## C4B63_17g115 (Putative ADP-ribosylation factor GTPase activating protein 1) in Trypanosoma cruzi

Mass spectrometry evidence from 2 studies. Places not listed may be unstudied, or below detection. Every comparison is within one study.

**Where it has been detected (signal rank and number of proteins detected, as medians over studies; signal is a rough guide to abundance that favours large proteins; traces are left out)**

- cultured cells (Trypanosoma cruzi with Rattus norvegicus): rank 910 of 3100 (1 study)
- trypomastigotes: rank 1100 of 2300 (1 study)
- cultured cells: rank 1500 of 3200 (1 study)

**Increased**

- amastigotes vs epimastigotes, in Trypanosoma cruzi Sylvio X10 amastigotes purified from infected H9-C2 cardiomyocyte cultures vs Trypanosoma cruzi Sylvio X10 epimastigotes from axenic culture: 2.1-fold (n=4)
- cell-derived trypomastigotes vs epimastigotes, in Trypanosoma cruzi Sylvio X10 cell culture-derived trypomastigotes from infected H9-C2 cardiomyocyte cultures vs Trypanosoma cruzi Sylvio X10 epimastigotes from axenic culture: 1.9-fold (n=4)